# INTS11 (Integrator complex subunit 11), Gallus gallus

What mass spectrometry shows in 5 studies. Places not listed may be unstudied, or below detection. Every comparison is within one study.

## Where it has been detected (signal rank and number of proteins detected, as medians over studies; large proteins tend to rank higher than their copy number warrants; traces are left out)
• chondrogenic micromass culture [no. 1800 of 5900 (1 study)]
• bursa of Fabricius (Gallus gallus with Reticuloendotheliosis virus) [no. 1900 of 5600 (1 study)]
• midbrain [no. 2700 of 5800 (1 study)]
• DT40 cells [no. 2800 of 6100 (1 study)]

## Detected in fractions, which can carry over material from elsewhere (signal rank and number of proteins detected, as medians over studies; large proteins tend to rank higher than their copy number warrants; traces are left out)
• DT40 cells, chromatin [no. 1400 of 5700 (1 study)]

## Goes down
• day 15 vs day 1 of chondrogenic culture — chondrogenic micromass cultures from chicken embryonic limb bud chondroprogenitor cells — 1.6-fold (n=3)